**mtif2, Translation initiation factor IF-2, mitochondrial, Danio rerio [A4IG41]**

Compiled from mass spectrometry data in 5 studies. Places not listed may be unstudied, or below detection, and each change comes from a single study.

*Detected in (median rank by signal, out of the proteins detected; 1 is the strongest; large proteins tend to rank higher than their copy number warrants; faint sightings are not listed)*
- sperm  no. 1600 of 4700 (1 study)
- PAC2 cells  no. 2400 of 6400 (1 study)
- liver  no. 2300 of 5200 (1 study)
- ventricle  no. 2900 of 5000 (1 study)
- larval trunk  no. 4400 of 6800 (1 study)